**CD630_07610 ATP-dependent RNA helicase CshA in Clostridioides difficile**

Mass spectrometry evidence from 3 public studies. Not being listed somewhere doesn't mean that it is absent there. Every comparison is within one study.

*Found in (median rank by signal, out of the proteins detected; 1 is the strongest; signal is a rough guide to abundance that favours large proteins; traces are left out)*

  cultured cells  rank 460 of 1700 (2 studies, 410 to 500)
  cultured cells (Clostridioides difficile with Agathobacter rectalis)  rank 500 of 1700 (1 study)

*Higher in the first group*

  spores vs vegetative cells, in spores of Clostridioides difficile 630 vs vegetative cells of Clostridioides difficile 630 grown in culture: 12x (n=3)